== indoleamine 2,3-dioxygenase 1 (IDO1), Equus caballus [ENSECAP00000019601] ==

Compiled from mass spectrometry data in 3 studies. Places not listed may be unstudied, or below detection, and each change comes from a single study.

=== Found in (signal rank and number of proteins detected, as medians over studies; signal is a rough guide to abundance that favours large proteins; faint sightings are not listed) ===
• left atrium: rank 1400 of 3100 (3 studies, 870 to 2900)
• right atrium: rank 2000 of 3900 (2 studies, 1200 to 2700)
• left ventricle: rank 1900 of 3600 (2 studies, 1100 to 2700)
• right ventricle: rank 2700 of 4600 (1 study)